## C5h1orf174 – Similar to human chromosome 1 open reading frame 174 in Rattus norvegicus

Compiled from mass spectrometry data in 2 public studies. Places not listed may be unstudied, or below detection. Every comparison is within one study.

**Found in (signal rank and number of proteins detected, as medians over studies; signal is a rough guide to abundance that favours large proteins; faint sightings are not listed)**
  spinal cord [#2100 of 7100 (1 study)]
  INS-1E cells [#4200 of 10000 (1 study)]

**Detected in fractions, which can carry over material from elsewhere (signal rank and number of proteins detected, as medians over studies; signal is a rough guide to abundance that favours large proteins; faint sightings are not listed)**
  INS-1E cells, nucleus [#2400 of 9300 (1 study)]
  INS-1E cells, membranes [#2500 of 9300 (1 study)]

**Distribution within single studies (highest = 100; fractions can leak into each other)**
  fractions of INS-1E cells: nucleus 100, membranes 76, whole 37, cytoplasm 12

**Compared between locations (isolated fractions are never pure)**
  Rattus norvegicus INS-1E cells; cytoplasm vs total lysate: 4.4× lower (n=3)
  Rattus norvegicus INS-1E cells; membrane fraction vs total lysate: 1.7× higher (n=3)
  Rattus norvegicus INS-1E cells; nucleus vs total lysate: 2.4× higher (n=3)